**DG O-17:1_22:1**

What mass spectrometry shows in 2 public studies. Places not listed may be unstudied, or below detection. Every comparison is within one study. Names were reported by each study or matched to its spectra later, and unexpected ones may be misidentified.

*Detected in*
ear skin (Mus musculus) — 1 study
mPDAC1 cells (Mus musculus) — 1 study
pancreatic cancer cells (Mus musculus) — 1 study

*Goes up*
mouse pancreatic ductal adenocarcinoma mPDAC1 cells cultured in TIFM supplemented with arginine (1.149 mM); alpha-eleostearic acid (50 uM, 24 h) vs vehicle, in TIFM plus arginine: 2.2-fold (n=3)

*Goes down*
mouse pancreatic ductal adenocarcinoma mPDAC1 cells cultured in RPMI; alpha-eleostearic acid (50 uM, 24 h) vs vehicle, in RPMI: 6-fold (n=3)